RNA helicase (Dhx35) in Mus musculus

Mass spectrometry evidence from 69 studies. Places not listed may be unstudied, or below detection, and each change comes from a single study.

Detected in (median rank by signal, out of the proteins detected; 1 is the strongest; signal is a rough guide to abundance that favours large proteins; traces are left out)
CT26 cells [#170 of 2100 (1 study)]
ML-1 cells [#2300 of 7000 (1 study)]
colon [#2400 of 7500 (1 study)]
N9 microglia [#2500 of 6300 (1 study)]
MH22a cells [#2500 of 6300 (1 study)]
MIN6 cells [#3000 of 8300 (1 study)]
NSC-34 cells [#2700 of 6300 (1 study)]
activated B cells [#3400 of 7800 (2 studies)]
testis [#3700 of 8900 (2 studies, 3000 to 4500)]
embryo [#3100 of 5700 (1 study)]
Th17 cells [#3200 of 6000 (1 study)]
B cells [#3600 of 6800 (2 studies, 3300 to 3900)]
intestinal epithelial cells [#3900 of 7300 (1 study)]
CD8+ T cells [#3900 of 6900 (6 studies, 2900 to 5000)]
embryonic stem cells [#3500 of 5300 (7 studies, 3100 to 4000)]
head [#3700 of 5800 (1 study)]
embryonic fibroblasts [#4000 of 6400 (3 studies, 3600 to 5700)]
cortical astrocytes [#4000 of 6500 (1 study)]
microglia [#4100 of 6700 (2 studies)]
Th2 cells [#4200 of 7200 (2 studies, 3900 to 4500)]
cytotoxic T cells [#4100 of 6700 (2 studies, 4000 to 4200)]
somites [#4400 of 7500 (1 study)]
T cells [#4000 of 6100 (1 study)]
primary neurons [#5000 of 9200 (1 study)]
posterior presomitic mesoderm [#4400 of 7400 (1 study)]
glomeruli [#5200 of 9700 (1 study)]
CD4+ T cells [#4500 of 7200 (4 studies, 4300 to 4600)]
C2C12 cells [#4500 of 7200 (1 study)]
blood progenitor cells [#4800 of 8300 (1 study)]
lymph node T cells [#4500 of 7000 (1 study)]
anterior presomitic mesoderm [#4700 of 7500 (1 study)]
kidney glomerulus [#5000 of 8800 (1 study)]
thymus [#4800 of 8000 (1 study)]
hematopoietic progenitor cells [#4500 of 6600 (1 study)]
hepatoma cells [#5100 of 8600 (1 study)]
lung [#5300 of 9100 (2 studies)]
pluripotent stem cells [#4700 of 7000 (1 study)]
cortical neurons [#4700 of 6900 (1 study)]
brain endothelial cells [#4800 of 7200 (1 study)]
peritoneal macrophages [#4700 of 6800 (1 study)]
IMG microglial cells [#5300 of 8100 (1 study)]
fibroblasts [#5200 of 7900 (1 study)]
BV-2 cells [#5400 of 8100 (1 study)]
spinal cord stem cell cultures [#5300 of 7700 (1 study)]
liver [#5500 of 8200 (2 studies, 3700 to 7400)]
brain [#6400 of 9900 (1 study)]

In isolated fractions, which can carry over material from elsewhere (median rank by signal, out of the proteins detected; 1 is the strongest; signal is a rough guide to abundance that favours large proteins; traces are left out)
pluripotent stem cells, chromatin [#890 of 5600 (1 study)]
liver, pericentric heterochromatin [#640 of 2100 (1 study)]

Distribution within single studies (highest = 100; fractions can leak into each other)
microglia 100, BV-2 cells 38, cultured microglia 6

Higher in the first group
FACS-sorted blood progenitor cells from mice; GATA-2 -77 enhancer mutant vs wild type: 1.5× (n=3)
hippocampus of 10-week-old male mice; CMTR1 conditional knockout (Emx1-Cre) vs wild type: 2.3× (n=4)
quiescent primary lung fibroblasts from mice, grown to confluence in culture; 32 °C vs 37 °C, both in 350 mOsm/l medium: 1.3× (n=2)

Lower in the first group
brain of C57BL/6J mice; 4 weeks vs 1 week of age: 1.6× (n=9)
mouse E14Tg2a embryonic stem cells; 2iL to serum/LIF for 1 day vs 2iL: 1.5× (n=3)
cultured primary mouse mast cells; IL-4 vs untreated: quantified only in untreated (n=4)
cultured primary mouse mast cells; IgE and IL-4 vs untreated: quantified only in untreated (n=4)
cultured primary mouse mast cells; IgE and IL-33 vs untreated: 2.3× (n=4)
cultured primary mouse mast cells; IL-4 and IL-33 vs untreated: 2.7× (n=4)
cultured primary mouse mast cells; IgE, IL-4 and IL-33 vs untreated: 3.1× (n=4)

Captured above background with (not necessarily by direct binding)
streptavidin pull-downs from mouse embryonic stem cells expressing a p300 proximity-labelling fusion; biotin-labelled p300 proximity pull-down vs no-biotin control: quantified only in Plus biotin (n=6)
streptavidin pull-downs from somatosensory cortex of Tlx3-Cre mice (layer 5 IT neurons); PSD-targeted TurboID vs cytoplasmic TurboID: 2.7× (n=3)
streptavidin pull-downs from somatosensory cortex of Sim1-Cre mice (layer 5 PT neurons); PSD-targeted TurboID vs cytoplasmic TurboID: 2.7× (n=3)

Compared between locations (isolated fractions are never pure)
Mus musculus nuclear extract; kidney vs liver, ZT4: 7× lower (n=3)
Mus musculus nuclear extract; kidney vs liver, ZT7: 6.2× lower (n=3)
Mus musculus nuclear extract; kidney vs liver, ZT10: 5.6× lower (n=3)